== KIF20B (Kinesin-like protein KIF20B), Homo sapiens [Q96Q89] (entries 1 to 229 of 458) ==

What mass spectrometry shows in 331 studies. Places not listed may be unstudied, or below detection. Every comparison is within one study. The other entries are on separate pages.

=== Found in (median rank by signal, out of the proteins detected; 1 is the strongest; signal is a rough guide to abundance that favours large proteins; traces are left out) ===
- BT40 cells  rank 64 of 4600 (1 study)
- iPSC-derived neurons  rank 94 of 8200 (2 studies, 29 to 160)
- meninges  rank 94 of 3100 (1 study)
- pancreatic cancer cells  rank 230 of 7000 (2 studies, 67 to 390)
- LM2 cells  rank 250 of 7400 (1 study)
- melanoma tumor  rank 240 of 2700 (1 study)
- myoblasts (Homo sapiens with Zika virus)  rank 280 of 3300 (1 study)
- myoblasts  rank 400 of 3400 (1 study)
- vertebra bone marrow  rank 580 of 5400 (1 study)
- skull bone marrow  rank 540 of 4300 (1 study)
- iPSC-derived endothelial cells  rank 690 of 6700 (1 study)
- chorionic villi  rank 360 of 1500 (1 study)
- KBM-7 cells  rank 920 of 7500 (1 study)
- skull  rank 720 of 4200 (2 studies, 89 to 1300)
- D283 Med cells  rank 1100 of 9600 (1 study)
- heart left ventricle  rank 630 of 2800 (2 studies, 610 to 660)
- cultured breast cell line  rank 1000 of 6900 (1 study)
- decidua  rank 600 of 1900 (1 study)
- TIG-3 cells  rank 1100 of 6700 (1 study)
- RC-K8 cells  rank 1200 of 7800 (1 study)
- pelvis  rank 1200 of 5400 (1 study)
- SNU-C5 cells (Homo sapiens with Escherichia coli)  rank 1700 of 9100 (1 study)
- cerebrospinal fluid  rank 600 of 1200 (2 studies, 600 to 610)
- Flp-In 293 cells  rank 1600 of 7700 (1 study)
- embryoid bodies  rank 1600 of 7200 (1 study)
- OCI-Ly1 cells  rank 1700 of 7900 (1 study)
- medulloblastoma  rank 1700 of 8200 (1 study)
- medulloblastoma tumor  rank 1700 of 8300 (1 study)
- SNU-C5 cells  rank 1700 of 8000 (1 study)
- vertebra  rank 1500 of 5700 (1 study)
- HaCaT cells (Homo sapiens with Human alphaherpesvirus 1)  rank 1500 of 5800 (1 study)
- MEL202 R625G-DEG cells  rank 1800 of 7900 (1 study)
- AsPC-1 cells  rank 1700 of 6700 (1 study)
- embryonic stem cells  rank 1800 of 7200 (5 studies, 1400 to 4900)
- 1321N1 cells  rank 2200 of 11000 (1 study)
- NALM-6 cells  rank 1900 of 8100 (1 study)
- Flp-In T-REx 293 cells  rank 2000 of 8300 (1 study)
- low-grade serous ovarian cancer cells  rank 1300 of 3400 (1 study)
- SUM159PT cells  rank 1800 of 6400 (3 studies, 1400 to 3100)
- NCI-H929 cells  rank 2100 of 8500 (1 study)
- hESC-derived organoids  rank 2000 of 7200 (1 study)
- HT-1080 cells  rank 2300 of 8500 (2 studies, 2100 to 2400)
- OVCAR-8 cells  rank 2000 of 6600 (1 study)
- Ewing sarcoma cells  rank 2200 of 7300 (1 study)
- HaCaT cells  rank 2400 of 8400 (3 studies, 1500 to 5600)
- prostate cancer cells  rank 2600 of 9600 (1 study)
- ovarian clear cell carcinoma cells  rank 2100 of 6100 (1 study)
- T-ALL cells  rank 2300 of 7500 (1 study)
- K562 cells  rank 2300 of 7000 (12 studies, middle half 1700 to 3500)
- K029A cells  rank 2300 of 6600 (1 study)
- pelvis bone marrow  rank 2100 of 5500 (1 study)
- HPAC cells  rank 2200 of 6100 (1 study)
- induced pluripotent stem cells  rank 2500 of 7500 (10 studies, middle half 1100 to 3900)
- KYSE-270 cells  rank 2600 of 8300 (1 study)
- MDA-MB-231-LM2 cells  rank 2200 of 5600 (1 study)
- LS1034 cells  rank 2600 of 7900 (1 study)
- HUVEC  rank 2600 of 7700 (2 studies, 730 to 4400)
- A375R cells  rank 2200 of 5600 (1 study)
- luminal progenitor cells  rank 2300 of 5800 (1 study)
- A375 cells  rank 2500 of 6800 (5 studies, 2000 to 5000)
- renal proximal tubular epithelial cells (Homo sapiens with BK polyomavirus)  rank 2600 of 7500 (1 study)
- Huh7 cells  rank 2600 of 7500 (6 studies, 1800 to 4300)
- HAP1 cells  rank 2600 of 7200 (8 studies, middle half 1900 to 3200)
- Panc 10.05 cells  rank 2300 of 5500 (1 study)
- TEX cells  rank 2600 of 6800 (1 study)
- A549-ACE2 cells  rank 2500 of 6300 (1 study)
- T-REx-293 cells  rank 2700 of 7100 (2 studies)
- COR-L24 cells  rank 3000 of 8500 (1 study)
- QBI-293 cells  rank 2700 of 7000 (1 study)
- HEK293 Flp-In cells  rank 3000 of 8400 (1 study)
- fibroblasts (Homo sapiens with Murine respirovirus)  rank 2800 of 7300 (1 study)
- hTERT RPE-1 cells  rank 2800 of 7100 (3 studies, 790 to 3100)
- hippocampus  rank 2100 of 4100 (1 study)
- ML-2 cells  rank 2600 of 5800 (1 study)
- IMR-32 cells  rank 1900 of 3200 (1 study)
- A673 cells  rank 2700 of 6300 (1 study)
- SEM cells  rank 3100 of 8100 (1 study)
- HL-60 cells  rank 2600 of 5700 (3 studies, 1700 to 3700)
- CD4+ T cells  rank 3000 of 7700 (1 study)
- SU.86.86 cells  rank 3100 of 7900 (1 study)
- iPSC-derived midbrain progenitor cells  rank 2800 of 6700 (1 study)
- Huh7 cells (Homo sapiens with Severe acute respiratory syndrome coronavirus 2)  rank 3000 of 7600 (1 study)
- H1299 cells  rank 3000 of 7500 (2 studies, 2000 to 4100)
- RS4;11 cells  rank 2700 of 5800 (1 study)
- MDA-MB-231 cells  rank 2900 of 6600 (11 studies, middle half 2400 to 4200)
- HMC3 cells  rank 3200 of 8100 (2 studies, 2700 to 3700)
- MM.1S cells  rank 3100 of 7600 (2 studies, 1800 to 4400)
- renal proximal tubular epithelial cells  rank 3100 of 7500 (1 study)
- U2OS cells  rank 3200 of 7600 (7 studies, 870 to 5600)
- THP-1 cells  rank 2900 of 6100 (5 studies, 1500 to 3400)
- urothelial cells (Homo sapiens with BK polyomavirus)  rank 3200 of 7500 (1 study)
- U-937 cells  rank 2900 of 6400 (3 studies, 1100 to 3700)
- OCI-AML3 cells  rank 2900 of 6000 (1 study)
- 293T cells  rank 3200 of 7600 (1 study)
- JJN-3 cells  rank 3400 of 8400 (1 study)
- Merkel cell carcinoma xenograft tumor (Homo sapiens with Mus musculus)  rank 3800 of 11000 (1 study)
- 293T cells (Homo sapiens with Severe acute respiratory syndrome coronavirus 2)  rank 3200 of 7600 (1 study)
- A549 cells  rank 3200 of 7300 (10 studies, middle half 1100 to 4400)
- foreskin fibroblasts  rank 3200 of 7200 (1 study)
- HCT116 cells  rank 3100 of 6700 (11 studies, middle half 2400 to 4100)
- neural stem cells  rank 3500 of 8400 (2 studies, 2800 to 4300)
- blastocyst  rank 2900 of 5800 (1 study)
- Kasumi-1 cells  rank 2700 of 5000 (2 studies, 2100 to 3400)
- NB4 cells  rank 3000 of 6000 (1 study)
- PEO1 cells  rank 3100 of 6300 (1 study)
- A549-ACE2 cells (Homo sapiens with Severe acute respiratory syndrome coronavirus 2)  rank 3100 of 6300 (1 study)
- UM-UC-3 cells  rank 2800 of 5200 (1 study)
- T47D cells  rank 3000 of 5900 (3 studies, 2800 to 4200)
- osteosarcoma cells  rank 3300 of 7100 (1 study)
- urothelial cells  rank 3400 of 7500 (1 study)
- MCF7 cells  rank 3400 of 7300 (9 studies, middle half 2100 to 4600)
- giant cell tumor of bone cells  rank 3300 of 7000 (1 study)
- 451Lu cells  rank 2500 of 4000 (1 study)
- cancer-associated fibroblasts  rank 3200 of 6400 (1 study)
- germinal vesicle oocytes  rank 3100 of 6000 (1 study)
- MIA PaCa-2 cells  rank 3300 of 6500 (4 studies, 1500 to 3800)
- HLE-B3 cells  rank 2800 of 4600 (1 study)
- MM6 cells  rank 3100 of 5900 (1 study)
- NCI-H2030 cells  rank 3200 of 6200 (1 study)
- 2-cell embryo  rank 3200 of 6100 (1 study)
- testis  rank 3100 of 5700 (1 study)
- HFFF-TERT fibroblasts (Homo sapiens with Vaccinia virus)  rank 3400 of 6900 (2 studies, 2800 to 4000)
- MD55A3 cells  rank 3600 of 7700 (1 study)
- HEK293T cells  rank 3500 of 7100 (20 studies, middle half 1900 to 4500)
- SW620 cells  rank 3500 of 7300 (2 studies, 2100 to 5000)
- iPSC-derived cardiac cells  rank 3400 of 6800 (1 study)
- KM12SM cells  rank 3400 of 6700 (1 study)
- A549 cells (Homo sapiens with Influenza A virus)  rank 3800 of 8600 (1 study)
- MDA-MB-468 cells  rank 3400 of 6700 (3 studies, 2800 to 3800)
- PLB-985 cells  rank 3200 of 5900 (1 study)
- SK-MEL-28 cells  rank 4400 of 11000 (1 study)
- KG-1 cells  rank 3300 of 6000 (1 study)
- cancer cell lines  rank 3500 of 6900 (2 studies, 2800 to 4300)
- CHME3 cells  rank 2600 of 3800 (1 study)
- Panc-1 cells  rank 3800 of 7800 (3 studies, 2400 to 5600)
- SNU-423 cells  rank 3500 of 6600 (1 study)
- MOLT-4 cells  rank 3400 of 6100 (1 study)
- fibroblasts  rank 3700 of 7300 (3 studies, 2800 to 3900)
- SK-BR-3 cells  rank 3300 of 5600 (1 study)
- UT-7 cells  rank 3400 of 5900 (1 study)
- SK-N-BE(2) cells (Homo sapiens with Human alphaherpesvirus 3)  rank 3300 of 5600 (1 study)
- HEK293 cells  rank 3800 of 7200 (19 studies, middle half 3000 to 3900)
- PL-21 cells  rank 3400 of 5700 (1 study)
- HCT-15 cells  rank 3300 of 5400 (1 study)
- LS180 cells  rank 4700 of 11000 (1 study)
- SKM-1 cells  rank 3500 of 6000 (1 study)
- HFFF-TERT fibroblasts  rank 3700 of 6900 (2 studies, 3200 to 4300)
- A549 cells (Homo sapiens with Simian adenovirus Y25 with Severe acute respiratory syndrome coronavirus 2)  rank 3600 of 6400 (1 study)
- KM12C cells  rank 3700 of 6800 (1 study)
- HepG2 cells  rank 4000 of 7900 (4 studies, 1200 to 6700)
- SW1990 cells  rank 3800 of 7000 (1 study)
- N/TERT-1 keratinocytes  rank 3800 of 6900 (1 study)
- A431 cells  rank 4100 of 8000 (2 studies, 4000 to 4300)
- SIG-M5 cells  rank 3500 of 5800 (1 study)
- HEL92.1.7 cells  rank 3600 of 5800 (1 study)
- SH-SY5Y cells  rank 4300 of 8700 (7 studies, 1400 to 4900)
- SW480 cells  rank 4100 of 7900 (3 studies, 2600 to 4800)
- BLM cells  rank 4100 of 7700 (1 study)
- OE33 cells  rank 3500 of 5500 (1 study)
- Huh7 cells (Homo sapiens with MERS coronavirus)  rank 3900 of 6900 (1 study)
- Mono-Mac-6 cells  rank 3600 of 6000 (1 study)
- EOL-1 cells  rank 3600 of 5900 (1 study)
- Jurkat cells  rank 3900 of 6800 (8 studies, middle half 2400 to 4700)
- 1BR3-hTERT cells  rank 4100 of 7400 (1 study)
- OCI-AML2 cells  rank 3700 of 6100 (1 study)
- SK-MEL-147 cells  rank 4200 of 8000 (1 study)
- lentoid bodies  rank 4400 of 8700 (1 study)
- NT2-D1 cells  rank 3400 of 5000 (1 study)
- KG-1a cells  rank 3700 of 6000 (1 study)
- Mast97 cells  rank 4500 of 8700 (1 study)
- U1 cells (Homo sapiens with Human immunodeficiency virus 1)  rank 3800 of 6400 (1 study)
- iPSC-derived cardiomyocytes  rank 5000 of 11000 (1 study)
- NCI-H1975 cells  rank 4300 of 7900 (1 study)
- SET-2 cells  rank 3700 of 5900 (1 study)
- fibroblasts (Homo sapiens with Human betaherpesvirus 5)  rank 4000 of 6900 (1 study)
- SK-N-BE(2) cells  rank 3600 of 5600 (1 study)
- bone marrow mesenchymal stem cells  rank 4100 of 7100 (1 study)
- GP2d cells  rank 3800 of 6200 (1 study)
- cultured cancer cells  rank 4400 of 8300 (1 study)
- RCC4 cells  rank 3900 of 6300 (1 study)
- stem cell-derived cerebral organoids  rank 3600 of 5600 (1 study)
- mesenchymal stem cells  rank 4200 of 7200 (2 studies, 3400 to 4900)
- OCI-AML5 cells  rank 3800 of 5900 (1 study)
- RKO cells  rank 4300 of 7300 (3 studies, 1200 to 4800)
- DLD-1 cells  rank 4700 of 8900 (3 studies, 4200 to 5400)
- BT-474 cells  rank 4400 of 7700 (2 studies, 3200 to 5600)
- SaOS-2 cells  rank 4200 of 7000 (1 study)
- SD-1 cells  rank 3900 of 5700 (1 study)
- OVCAR-3 cells  rank 4800 of 8700 (2 studies, 4300 to 5300)
- MFM223 and MDA-MB-231 cells  rank 4300 of 6900 (1 study)
- JeKo-1 cells  rank 3800 of 5500 (1 study)
- melanoma  rank 4400 of 7300 (1 study)
- LPS141 cells  rank 4700 of 8200 (1 study)
- Hep3B2.1-7 cells  rank 4300 of 6600 (1 study)
- KM12 cells  rank 4300 of 6700 (1 study)
- OV231 cells  rank 4500 of 7200 (1 study)
- trophectoderm-like cells  rank 4900 of 8600 (1 study)
- gastric cancer cell lines  rank 4600 of 7500 (1 study)
- osteoblasts  rank 4500 of 7100 (1 study)
- OV81.2 cells  rank 4500 of 7200 (1 study)
- MAST109 cells  rank 5000 of 8700 (1 study)
- LNCaP cells  rank 4300 of 6300 (1 study)
- MelJuSo cells  rank 4500 of 6700 (1 study)
- lymphoma cell lines  rank 5300 of 9100 (1 study)
- SK-MEL-2 cells  rank 5000 of 8000 (1 study)
- Calu-3 cells  rank 4800 of 7400 (1 study)
- KCNR cells  rank 5300 of 8700 (1 study)
- GAMG cells  rank 4800 of 7000 (2 studies, 4600 to 5000)
- MCF7 and T47D cells  rank 5000 of 7400 (1 study)
- BT-20 cells  rank 5300 of 8100 (1 study)
- BT-549 cells  rank 4900 of 7000 (1 study)
- Calu-3 cells (Homo sapiens with Severe acute respiratory syndrome coronavirus 2)  rank 5100 of 7400 (2 studies, 5000 to 5200)
- HT-29 cells  rank 5700 of 9100 (3 studies, 780 to 6200)

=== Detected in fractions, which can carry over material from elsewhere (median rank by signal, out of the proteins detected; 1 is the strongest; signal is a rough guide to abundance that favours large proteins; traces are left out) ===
- Huh7 cells, nucleus  rank 180 of 4200 (1 study)
- MOLM-14 cells, extracellular vesicles  rank 210 of 2800 (1 study)
- fibroblasts, nucleus (Homo sapiens with Murine respirovirus)  rank 540 of 6600 (1 study)
- fibroblasts, nucleus  rank 550 of 6600 (1 study)
- HEK293 cells, chromatin  rank 490 of 4500 (1 study)
- RPE1 cells, chromatin  rank 870 of 4600 (1 study)
- foreskin fibroblasts, nucleus  rank 1100 of 4500 (1 study)
- HEK293T cells, microsomes  rank 1500 of 6400 (1 study)

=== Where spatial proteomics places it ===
- nucleus  NCI-H1975 cells, NCI-H2009 cells, HEK293 cells
- high-density nucleosol, including ribosome  HCC827 cells, MCF7 cells
- chromatin  U2OS cells

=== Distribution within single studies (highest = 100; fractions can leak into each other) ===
- CAL-51 cells 100, T47D cells 93, HCC1143 cells 78, SUM149PT cells 77, down to HCC1419 cells 51
- HCC1599 cells 100, MDA-MB-453 cells 77, MDA-MB-231 cells 73, MDA-MB-468 cells 64, down to HCC2157 cells 48
- induced pluripotent stem cells 100, embryoid bodies 65, foreskin fibroblasts 31
- induced pluripotent stem cells 100, HT-29 cells 76, RKO cells 52
- embryonic stem cells 100, embryoid bodies 53, foreskin fibroblasts 52